**Saa1, Serum amyloid A-1 protein, Mus musculus**

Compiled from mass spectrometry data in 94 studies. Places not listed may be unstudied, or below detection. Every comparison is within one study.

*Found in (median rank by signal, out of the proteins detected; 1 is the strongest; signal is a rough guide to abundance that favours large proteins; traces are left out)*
• blood plasma (Mus musculus with Candida albicans) — #9 of 450 (1 study)
• abscess interface (Mus musculus with Staphylococcus aureus) — #90 of 2200 (1 study)
• kidney abscess (Mus musculus with Staphylococcus aureus) — #120 of 2100 (1 study)
• kidney cortex — #130 of 1800 (1 study)
• synovial fluid — #220 of 2000 (1 study)
• primary hepatocytes — #420 of 4900 (2 studies, 180 to 660)
• blood plasma — #170 of 760 (11 studies, middle half 140 to 230)
• ascites — #310 of 1500 (2 studies, 190 to 440)
• blood serum — #220 of 680 (4 studies, 93 to 270)
• cecal submucosal edema — #380 of 2100 (1 study)
• intestinal epithelial cells — #790 of 7300 (1 study)
• heart infarct border zone — #830 of 2900 (1 study)
• urine — #710 of 2000 (1 study)
• colonic mucus — #690 of 1500 (1 study)
• hepatocytes — #1700 of 6600 (3 studies, 230 to 2000)
• colon epithelial cells — #1900 of 5800 (4 studies, 1000 to 3700)
• large intestine — #2300 of 7300 (1 study)
• heart left ventricle — #1800 of 4200 (1 study)
• colon — #2200 of 6100 (6 studies, 630 to 3700)
• aorta — #1500 of 2900 (2 studies, 910 to 2100)
• lung — #2200 of 5800 (5 studies, 1700 to 6100)
• liver — #2300 of 5400 (19 studies, middle half 1300 to 3000)
• colon epithelium (Mus musculus with Citrobacter rodentium) — #2900 of 6300 (1 study)
• left ventricle — #2600 of 4800 (1 study)
• bloodstream-form parasites (Trypanosoma brucei brucei with Mus musculus) — #2800 of 5300 (1 study)
• intestinal crypts — #2500 of 4100 (1 study)
• kidney — #2900 of 5600 (4 studies, 810 to 3600)
• diaphragm — #3200 of 6100 (1 study)
• subcutaneous white adipose tissue — #3500 of 6100 (1 study)
• colon (Mus musculus with Citrobacter rodentium) — #3200 of 4700 (1 study)
• spinal cord macrophages — #4200 of 8400 (1 study)
• neuroblastoma tumor — #4300 of 8200 (2 studies, 2600 to 6000)
• kidney tubules — #4500 of 6600 (1 study)
• intestine — #5100 of 8000 (1 study)
• pancreas — #5100 of 7900 (1 study)

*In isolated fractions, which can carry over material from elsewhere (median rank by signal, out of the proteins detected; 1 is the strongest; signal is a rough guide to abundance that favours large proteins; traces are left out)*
• blood plasma, VLDL — #11 of 170 (1 study)
• blood serum, LDL — #28 of 400 (1 study)
• blood serum, chylomicrons — #30 of 320 (1 study)
• blood serum, HDL — #95 of 610 (1 study)
• blood serum, glycoprotein enrichment — #130 of 600 (1 study)
• blood serum, VLDL — #170 of 960 (1 study)
• primary hepatocytes, culture medium — #340 of 2900 (1 study)
• kidney, nuclear extract — #1500 of 7200 (1 study)

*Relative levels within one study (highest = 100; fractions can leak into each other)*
• heart 100, kidney 76, liver 73, subcutaneous white adipose tissue 68, down to lung 43

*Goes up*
• blood plasma of male C57BL/6J mice | high-fat diet vs chow diet, both without exercise | 2.4x (n=11)
• blood plasma of TCRα-deficient mice | Candida albicans infection vs naive, in TCRα-deficient mice | 35x (n=6)
• blood plasma of 8-week-old TCRα-knockout mice | yeast infection (72 h) vs naive, in TCRα-knockout mice | 36x (n=6)
• blood plasma of C57BL/6 (Black) mice | 5 days after Trypanosoma brucei brucei infection vs before infection, in control Black mice | 970x (n=4)
• blood plasma of haptoglobin-knockout mice | 5 days after Trypanosoma brucei brucei infection vs before infection, in haptoglobin-knockout mice | 310x (n=4)
• blood plasma of C57BL/6 (Black) mice | 12 days after Trypanosoma brucei brucei infection vs before infection, in control Black mice | 120x (n=3)
• blood plasma of haptoglobin-knockout mice | 12 days after Trypanosoma brucei brucei infection vs before infection, in haptoglobin-knockout mice | 31x (n=3)
• serum of mice | 3 Gy X-ray vs 0 Gy, 1 day after irradiation | 20x (n=4)
• extracellular vesicles isolated from serum of adult male C57BL/6 mice | tibia surgery (24 h) vs saline control | 3.8x (n=5)
• serum of adult male DBA/2 mice | malaria-associated ARDS at 7 days post-infection vs uninfected control | 680x (n=4)
• serum of adult male DBA/2 mice | malaria-associated ARDS at 9 days post-infection vs uninfected control | 270x (n=4)
• DTT/ACN-treated serum of adult male DBA/2 mice | malaria-associated ARDS at 7 days post-infection vs uninfected control | 320x (n=4)
• DTT/ACN-treated serum of adult male DBA/2 mice | malaria-associated ARDS at 9 days post-infection vs uninfected control | 170x (n=4); this study has 2 more such comparisons
• blood serum of adult male C57BL/6JCrl mice | adenine-induced chronic kidney disease vs control diet, both vehicle-treated | 2x (n=5)
• bronchoalveolar lavage fluid of mice | LPS (48 h) vs unchallenged, mannose receptor knockout mice | 13x
• EpCAM+ colonic epithelial cells sorted from distal colon of C57BL/6 mice | wild-type C. rodentium-attached cells (6 dpi) vs uninfected | 2.2x (n=3)
• EpCAM+ colonic epithelial cells sorted from distal colon of C57BL/6 mice | CRM12 C. rodentium-attached cells (6 dpi) vs uninfected | 1.8x (n=3)
• EpCAM+ colonic epithelial cells sorted from distal colon of C57BL/6 mice | C. rodentium-attached vs non-attached cells, wild-type infection at 6 dpi | 2x (n=3)
• left ventricle of heart from 10-week-old male mice | ischemia/reperfusion (2 days) vs sham surgery | 2.8x (n=2)
• intestinal crypts from 100-day-old Apc+/Min mice | Stard7 intestinal epithelial knockout vs Stard7 floxed control, in Apc+/Min mice | 2.5x (n=5)
• intestinal epithelial cells isolated from the colon of mice | wild-type Citrobacter rodentium infection vs uninfected | 1.7x (n=2)
• kidney of adult male C57BL/6 mice | sepsis-associated acute kidney injury vs sepsis without kidney injury, both 24 h after LPS | 51x (n=6)
• kidney of male mice | ischemia-reperfusion injury vs sham, both on control diet | 96x (n=3)
• kidney of male mice | ischemia-reperfusion injury vs sham, both on methionine-deprived diet | 58x (n=3)
• left ventricle of adult mice | high-fat diet, L-NAME and chronic hypoxia vs standard chow diet | 7.6x (n=5)
• liver of C57BL/6N-background mice | Apc/Smad4 intestinal cancer cachexia vs wild-type littermates, females | 1.8x (n=2)
• liver of BALB/c nude mice | SEKI melanoma xenograft cachexia vs tumour-free controls, females | 3.7x (n=2)
• liver of BALB/c nude mice | SEKI melanoma xenograft cachexia vs tumour-free controls, males | 2.3x (n=2)
• liver of mice | CDAHFD vs regular chow | 3.4x (n=6)
• livers of adult female mice after 24 h fasting | hepatocyte Tsc1 knockout with RagA GTP vs wild type | 4.9x (n=4)
• liver of Ldlr-deficient mice | high-fat diet vs regular chow diet, 6 months | 42x (n=6)
• lung of adult male C57BL/6 mice | LPS plus insulin vs saline control | quantified only in LPS + insulin (n=3)
• pancreas of mice | cerulein-induced acute pancreatitis vs sham | 8.6x (n=6)
• primary hepatocytes isolated from liver of adult male C57BL/6NTac mice and 2D-cultured vs liver of adult male C57BL/6NTac mice | 24 h 2D culture of primary hepatocytes vs whole liver | 30x (n=8)
• proximal colon of mice | treated vs untreated | 2.6x (n=8)
• right ventricle of mice | Pkp2 conditional knockout vs control | 1.6x (n=5)
• myofibrillar fraction of gastrocnemius muscle of male CD2F1 mice | C26 cancer cachexia vs saline-injected control | quantified only in C26 cachexia (n=6)

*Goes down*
• blood plasma of mice | Stab2 knockout vs wild type | 5.1x (n=5)
• blood plasma of UM-HET3 mice | caloric restriction vs control diet | 1.8x (n=26)
• VLDL isolated by ultracentrifugation from pooled blood plasma of fasted C57BL/6 mice | Apoa5 knockout vs wild type | 19x (n=4)
• liver of mice | partial hepatectomy vs control | 2.1x (n=7)
• back skin of adult mice | zileuton vs vehicle gel, both with imiquimod | quantified only in IMQ + vehicle (n=6)
• back skin of adult mice | cligosiban vs vehicle gel, both with imiquimod | 3.2x (n=6)
• back skin of adult mice | anti-IL-17RA antibody vs vehicle gel, both with imiquimod | 2.1x (n=6)

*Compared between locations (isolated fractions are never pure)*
• Mus musculus | distal vs proximal colon epithelium | 5.6x higher (n=4)
• Mus musculus nuclear extract | kidney vs liver, ZT4 | quantified only in Kidney ZT4 (n=3)